Title: Effect of sodium molybdate on the Candidatus Lokiarchaeum ossiferum proteome in enrichment culture

Molybdate is a structural analogue of sulfate and blocks sulfate activation, so it is used to suppress sulfate-reducing bacteria. Candidatus Lokiarchaeum ossiferum relies on such partners in its enrichment culture. Subcultures were given 100 µM sodium molybdate for 96 h and compared with untreated subcultures. Any response of the archaeon may be an indirect result of losing its partners, or a direct effect of molybdate on metal-dependent enzymes.

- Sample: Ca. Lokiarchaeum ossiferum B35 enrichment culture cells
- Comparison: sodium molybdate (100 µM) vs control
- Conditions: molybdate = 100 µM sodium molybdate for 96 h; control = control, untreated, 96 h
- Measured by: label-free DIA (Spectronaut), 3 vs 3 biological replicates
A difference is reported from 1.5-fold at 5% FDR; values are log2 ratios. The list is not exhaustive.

Of 2603 proteins tested, 1 was higher and 3 lower in “molybdate” than in “control”.

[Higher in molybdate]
id	description	log2_fold_change	same_direction_in
GNAMCCOK_01511	hypothetical protein	+1.7	3/3

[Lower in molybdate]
gene_or_accession	description	log2_fold_change	same_direction_in
GNAMCCOK_00415	hypothetical protein	-4.6	3/3
GNAMCCOK_04604	hypothetical protein	-3.1	3/3
GNAMCCOK_03344	hypothetical protein	-2.9	3/3

Few proteins pass the test, and all of them lack functional annotation. The strongest is a fall of GNAMCCOK_00415 to a small fraction of its usual level.